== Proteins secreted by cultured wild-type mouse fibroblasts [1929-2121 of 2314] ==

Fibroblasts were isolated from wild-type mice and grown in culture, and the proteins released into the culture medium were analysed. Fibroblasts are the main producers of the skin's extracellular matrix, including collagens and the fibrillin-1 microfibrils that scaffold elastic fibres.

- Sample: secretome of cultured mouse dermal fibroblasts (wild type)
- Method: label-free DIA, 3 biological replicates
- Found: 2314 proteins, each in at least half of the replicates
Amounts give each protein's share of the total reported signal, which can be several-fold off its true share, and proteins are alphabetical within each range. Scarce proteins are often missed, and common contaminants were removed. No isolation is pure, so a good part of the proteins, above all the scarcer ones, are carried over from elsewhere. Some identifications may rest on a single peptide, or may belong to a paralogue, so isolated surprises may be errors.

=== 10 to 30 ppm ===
gene_name,accession,name
Acaa1b/Acaa1a,Q8VCH0,"3-ketoacyl-CoA thiolase B, peroxisomal"
Acot13,Q9CQR4,Acyl-coenzyme A thioesterase 13
Adi1,Q99JT9,Acireductone dioxygenase
Akr7a2,Q8CG76,Aflatoxin B1 aldehyde reductase member 2
Akt1s1,Q9D1F4,Proline-rich AKT1 substrate 1
Aldh18a1,Q9Z110,Delta-1-pyrroline-5-carboxylate synthase
Aldoc,P05063,Fructose-bisphosphate aldolase C
Alkbh3,Q8K1E6,Alpha-ketoglutarate-dependent dioxygenase alkB homolog 3
Amacr,O09174,Alpha-methylacyl-CoA racemase
Ap3m1,Q9JKC8,AP-3 complex subunit mu-1
Arfgap2,Q99K28,ADP-ribosylation factor GTPase-activating protein 2
Arhgap17,Q3UIA2,Rho GTPase-activating protein 17
Asf1a,Q9CQE6,Histone chaperone ASF1A
Atg3,Q9CPX6,Ubiquitin-like-conjugating enzyme ATG3
Atp5f1a,Q03265,"ATP synthase F(1) complex subunit alpha, mitochondrial"
Bag1,Q60739,BAG family molecular chaperone regulator 1
Bag5,Q8CI32,BAG family molecular chaperone regulator 5
Bcap31,Q61335,B-cell receptor-associated protein 31
Bid,P70444,BH3-interacting domain death agonist
Bpgm,P15327,Bisphosphoglycerate mutase
Ccdc6,D3YZP9,Coiled-coil domain-containing protein 6
Ccs,Q9WU84,Copper chaperone for superoxide dismutase
Cdc5l,Q6A068,Cell division cycle 5-like protein
Cdon,Q32MD9,Cell adhesion molecule-related/down-regulated by oncogenes
Cemip,Q8BI06,Cell migration-inducing and hyaluronan-binding protein
Chst14,Q80V53,Carbohydrate sulfotransferase 14
Ckap5,A2AGT5,Cytoskeleton-associated protein 5
Clint1,Q99KN9,Clathrin interactor 1
Clip1,Q922J3,CAP-Gly domain-containing linker protein 1
Cnot1,Q6ZQ08,CCR4-NOT transcription complex subunit 1
Cog5,Q8C0L8,Conserved oligomeric Golgi complex subunit 5
Csad,Q9DBE0,Cysteine sulfinic acid decarboxylase
Cul2,Q9D4H8,Cullin-2
Cx3cl1,O35188,Fractalkine
Dclk1,Q9JLM8,Serine/threonine-protein kinase DCLK1
Dctpp1,Q9QY93,dCTP pyrophosphatase 1
Ddx42,Q810A7,ATP-dependent RNA helicase DDX42
Dhx9,O70133,ATP-dependent RNA helicase A
Dnph1,Q80VJ3,5-hydroxymethyl-dUMP N-hydrolase
Drg1,P32233,Developmentally-regulated GTP-binding protein 1
Dusp3,Q9D7X3,Dual specificity protein phosphatase 3
Ech1,O35459,"Delta(3,5)-Delta(2,4)-dienoyl-CoA isomerase, mitochondrial"
Echdc1,Q9D9V3,Ethylmalonyl-CoA decarboxylase
Eef1e1,Q9D1M4,Eukaryotic translation elongation factor 1 epsilon-1
Efnb1,P52795,Ephrin-B1
Ehbp1l1,Q99MS7,EH domain-binding protein 1-like protein 1
Elmo3,Q8BYZ7,Engulfment and cell motility protein 3
Eny2,Q9JIX0,Transcription and mRNA export factor ENY2
Epha4,Q03137,Ephrin type-A receptor 4
Ephb1/Epha6/Btk/…,Q8CBF3,Ephrin type-B receptor 1
Eps15,P42567,Epidermal growth factor receptor substrate 15
Ethe1,Q9DCM0,"Persulfide dioxygenase ETHE1, mitochondrial"
Exosc6,Q8BTW3,Exosome complex component MTR3
Extl2,Q9ES89,Exostosin-like 2
Fahd1,Q8R0F8,"Oxaloacetate tautomerase FAHD1, mitochondrial"
Faim,Q9WUD8,Fas apoptotic inhibitory molecule 1
Fam114a2,Q8VE88,Protein FAM114A2
Fbxo6,Q9QZN4,F-box only protein 6
Fkbp15,Q6P9Q6,FK506-binding protein 15
Fto,Q8BGW1,Alpha-ketoglutarate-dependent dioxygenase FTO
Fuom,Q8R2K1,Fucose mutarotase
Fv4,P10404,MLV-related proviral Env polyprotein
Fxr1,Q61584,RNA-binding protein FXR1
Galnt4,O08832,Polypeptide N-acetylgalactosaminyltransferase 4
Gas1,Q01721,Growth arrest-specific protein 1
Gatad2a,Q8CHY6,Transcriptional repressor p66 alpha
Gatd1,Q8BFQ8,Glutamine amidotransferase-like class 1 domain-containing protein 1
Get4,Q9D1H7,Golgi to ER traffic protein 4 homolog
Gnpnat1,Q9JK38,Glucosamine 6-phosphate N-acetyltransferase
Gpkow,Q56A08,G-patch domain and KOW motifs-containing protein
Gtf2f2,Q8R0A0,General transcription factor IIF subunit 2
Hectd1,Q69ZR2,E3 ubiquitin-protein ligase HECTD1
Hgf,Q08048,Hepatocyte growth factor
Hnrnpa0,Q9CX86,Heterogeneous nuclear ribonucleoprotein A0
Hnrnpll,Q921F4,Heterogeneous nuclear ribonucleoprotein L-like
Hnrnpul2,Q00PI9,Heterogeneous nuclear ribonucleoprotein U-like protein 2
Hs6st1,Q9QYK5,Heparan-sulfate 6-O-sulfotransferase 1
Hspa4l,P48722,Heat shock 70 kDa protein 4L
Hyal1,Q91ZJ9,Hyaluronidase-1
Igsf8,Q8R366,Immunoglobulin superfamily member 8
Ilk,O55222,Scaffold protein ILK
Inafm1,E9PV59,InaF motif-containing 1
Inf2,Q0GNC1,Inverted formin-2
Ist1,Q9CX00,IST1 homolog
Itgav,P43406,Integrin alpha-V
Kalrn,A2CG49,Kalirin
Kank2,Q8BX02,KN motif and ankyrin repeat domain-containing protein 2
Kif1a/Kif1b,P33173,Kinesin-like protein KIF1A
Ktn1,Q61595,Kinectin
L3hypdh,Q9CXA2,Trans-L-3-hydroxyproline dehydratase
Lgi3,Q8K406,Leucine-rich repeat LGI family member 3
Lnpep,Q8C129,Leucyl-cystinyl aminopeptidase
Lrrc17,Q9CXD9,Leucine-rich repeat-containing protein 17
Lrrc20,Q8CI70,Leucine-rich repeat-containing protein 20
Lsm7,Q9CQQ8,U6 snRNA-associated Sm-like protein LSm7
Maged1,Q9QYH6,Melanoma-associated antigen D1
Map1s,Q8C052,Microtubule-associated protein 1S
Mapk10/Mapk9,Q61831,Mitogen-activated protein kinase 10
Mapre3,Q6PER3,Microtubule-associated protein RP/EB family member 3
Mbnl1/Mbnl2,Q9JKP5,Muscleblind-like protein 1
Mcm2,P97310,DNA replication licensing factor MCM2
Metap1,Q8BP48,Methionine aminopeptidase 1
Mia3,Q8BI84,Transport and Golgi organization protein 1 homolog
Mrpl12,Q9DB15,Large ribosomal subunit protein bL12m
Mxra7,Q9CZH7,Matrix-remodeling-associated protein 7
Myadm,O35682,Myeloid-associated differentiation marker
Mybbp1a,Q7TPV4,Myb-binding protein 1A
Myef2,Q8C854,Myelin expression factor 2
Myo1c,Q9WTI7,Unconventional myosin-Ic
Naxd,Q9CZ42,ATP-dependent (S)-NAD(P)H-hydrate dehydratase
Nckap1,P28660,Nck-associated protein 1
Ndrg1,Q62433,Protein NDRG1
Nme4,Q9WV84,"Nucleoside diphosphate kinase, mitochondrial"
Nop58,Q6DFW4,Nucleolar protein 58
Nudcd3,Q8R1N4,NudC domain-containing protein 3
Nudt16,Q6P3D0,U8 snoRNA-decapping enzyme
Nudt7,Q99P30,Peroxisomal coenzyme A diphosphatase NUDT7
Ogdh,Q60597,2-oxoglutarate dehydrogenase complex component E1
Pak1,O88643,Serine/threonine-protein kinase PAK 1
Papss1,Q60967,Bifunctional 3'-phosphoadenosine 5'-phosphosulfate synthase 1
Pcdhb6,Q91XZ4,Protocadherin beta-6
Pef1,Q8BFY6,Peflin
Pgm5,Q8BZF8,Phosphoglucomutase-like protein 5
Phldb2,Q8K1N2,Pleckstrin homology-like domain family B member 2
Plcg1,Q62077,"1-phosphatidylinositol 4,5-bisphosphate phosphodiesterase gamma-1"
Plin3,Q9DBG5,Perilipin-3
Pmm1,O35621,Phosphomannomutase 1
Pmpcb,Q9CXT8,Mitochondrial-processing peptidase subunit beta
Pnkp,Q9JLV6,Bifunctional polynucleotide phosphatase/kinase
Poglut1,Q8BYB9,Protein O-glucosyltransferase 1
Polr2d,Q9D7M8,DNA-directed RNA polymerase II subunit RPB4
Polr2h,Q923G2,"DNA-directed RNA polymerases I, II, and III subunit RPABC3"
Prepl,Q8C167,Prolyl endopeptidase-like
Prkaa1,Q5EG47,5'-AMP-activated protein kinase catalytic subunit alpha-1
Prmt7,Q922X9,Protein arginine N-methyltransferase 7
Prrc2a,Q7TSC1,Protein PRRC2A
Ptprs,B0V2N1,Receptor-type tyrosine-protein phosphatase S
Rabif,Q91X96,Guanine nucleotide exchange factor MSS4
Ranbp2,Q9ERU9,E3 SUMO-protein ligase RanBP2
Rbm12,Q8R4X3,RNA-binding protein 12
Rbm17,Q8JZX4,Splicing factor 45
Rbm25,B2RY56,RNA-binding protein 25
Reps1,O54916,RalBP1-associated Eps domain-containing protein 1
Rpl13a,P19253,Large ribosomal subunit protein uL13
Rpl28,P41105,Large ribosomal subunit protein eL28
Rpl36a,P83882,Large ribosomal subunit protein eL42
Scoc,Q78YZ6,Short coiled-coil protein
Scrn1,Q9CZC8,Secernin-1
Sec22b,O08547,Vesicle-trafficking protein SEC22b
Selenop,P70274,Selenoprotein P
Septin5,Q9Z2Q6,Septin-5
Serpina3k/Serpina3g/Serpina3m/…,P07759,Serine protease inhibitor A3K
Serpini1,O35684,Neuroserpin
Sf3a3,Q9D554,Splicing factor 3A subunit 3
Sf3b6,P59708,Splicing factor 3B subunit 6
Sh3glb1,Q9JK48,Endophilin-B1
Sh3pxd2b/Sh3pxd2a,A2AAY5,SH3 and PX domain-containing protein 2B
Shc1/Shc2,P98083,SHC-transforming protein 1
Shmt1,P50431,"Serine hydroxymethyltransferase, cytosolic"
Sil1,Q9EPK6,Nucleotide exchange factor SIL1
Snrnp200,Q6P4T2,U5 small nuclear ribonucleoprotein 200 kDa helicase
Snrnp70,Q62376,U1 small nuclear ribonucleoprotein 70 kDa
Snrpa1,P57784,U2 small nuclear ribonucleoprotein A'
Snx9,Q91VH2,Sorting nexin-9
Ssb,P32067,Lupus La protein homolog
Stam,P70297,Signal transducing adapter molecule 1
Stx6,Q9JKK1,Syntaxin-6
Synpo,Q8CC35,Synaptopodin
Szrd1,Q6NXN1,SUZ RNA-binding domain-containing
Tatdn1,Q6P8M1,Deoxyribonuclease TATDN1
Tgfbr2,Q62312,TGF-beta receptor type-2
Thg1l,Q9CY52,Probable tRNA(His) guanylyltransferase
Timm13,P62075,Mitochondrial import inner membrane translocase subunit Tim13
Tll1,Q62381,Tolloid-like protein 1
Trim16,Q99PP9,Tripartite motif-containing protein 16
Triobp,Q99KW3,TRIO and F-actin-binding protein
Tsku,Q8CBR6,Tsukushi
Ttc1,Q91Z38,Tetratricopeptide repeat protein 1
Ttyh3,Q6P5F7,Protein tweety homolog 3
Ube2j1,Q9JJZ4,Ubiquitin-conjugating enzyme E2 J1
Ube2z,Q3UE37,Ubiquitin-conjugating enzyme E2 Z
Ubr4,A2AN08,E3 ubiquitin-protein ligase UBR4
Ubxn1,Q922Y1,UBX domain-containing protein 1
Ubxn4,Q8VCH8,UBX domain-containing protein 4
Upf1,Q9EPU0,Regulator of nonsense transcripts 1
Usp15/Usp4,Q8R5H1,Ubiquitin carboxyl-terminal hydrolase 15
Vamp7,P70280,Vesicle-associated membrane protein 7
Vegfd,P97946,Vascular endothelial growth factor D
Vps28,Q9D1C8,Vacuolar protein sorting-associated protein 28 homolog
Wbp2,P97765,WW domain-binding protein 2
Wdr45b,Q9CR39,WD repeat domain phosphoinositide-interacting protein 3
Wdr82,Q8BFQ4,WD repeat-containing protein 82
Znf207,Q9JMD0,BUB3-interacting and GLEBS motif-containing protein ZNF207